## Plasmodium falciparum PF3D7_1226100 Haloacid dehalogenase-like hydrolase, putative

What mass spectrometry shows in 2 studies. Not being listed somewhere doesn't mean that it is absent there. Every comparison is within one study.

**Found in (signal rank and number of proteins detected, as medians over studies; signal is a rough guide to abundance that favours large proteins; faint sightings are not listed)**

- gametocytes | rank 410 of 4300 (1 study)
- stage V gametocytes | rank 640 of 2300 (1 study)
- cultured cells | rank 1200 of 4100 (1 study)

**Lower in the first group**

- GD1 knockout vs wild type, day 5 [Plasmodium falciparum gametocytes in cultured human red blood cells]: 1.6× (n=5)